# Glycine max LOC100775292 glucan endo-1,3-beta-D-glucosidase [I1LPC9]

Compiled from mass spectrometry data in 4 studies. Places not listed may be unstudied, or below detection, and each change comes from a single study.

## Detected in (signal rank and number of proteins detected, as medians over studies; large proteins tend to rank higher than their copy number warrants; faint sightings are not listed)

• leaf	no. 740 of 1900 (3 studies, 340 to 1200)

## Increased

• first trifoliate leaves of soybean (Williams 82) seedlings grown hydroponically; low phosphate vs high phosphate: 2.9x (n=3)
• leaves of soybean plants (Glycine max); Tetranychus urticae infestation (21 days) vs not infested: 5.7x (n=3)